**Trypanosoma cruzi Tc00.1047053507711.200 (Uncharacterized protein)**

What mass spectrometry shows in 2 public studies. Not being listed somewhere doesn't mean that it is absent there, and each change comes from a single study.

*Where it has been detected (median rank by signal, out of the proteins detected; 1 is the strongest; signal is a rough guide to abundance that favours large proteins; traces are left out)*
* epimastigotes	rank 420 of 7500 (1 study)
* trypomastigotes	rank 910 of 3400 (1 study)
* cultured cells	rank 1000 of 1900 (1 study)
* amastigotes	rank 1800 of 4700 (1 study)

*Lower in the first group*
* amastigote vs epimastigote stage [Trypanosoma cruzi CL Brener parasites]: 6.2x (n=8)